Pseudomonas putida PP_1430, Probable periplasmic serine endoprotease DegP-like [Q88MY8]

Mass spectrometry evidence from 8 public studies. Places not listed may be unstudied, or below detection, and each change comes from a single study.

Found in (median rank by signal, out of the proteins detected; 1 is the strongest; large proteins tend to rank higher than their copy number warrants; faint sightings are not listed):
  cultured cells [#310 of 2100 (8 studies, middle half 260 to 470)]

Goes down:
  0.5 uM PQQ vs DMSO, start-phase culture [Pseudomonas putida KT2440 cells]: 1.8x (n=4)
  50 uM PQQ vs DMSO, start-phase culture [Pseudomonas putida KT2440 cells]: 2.1x (n=4)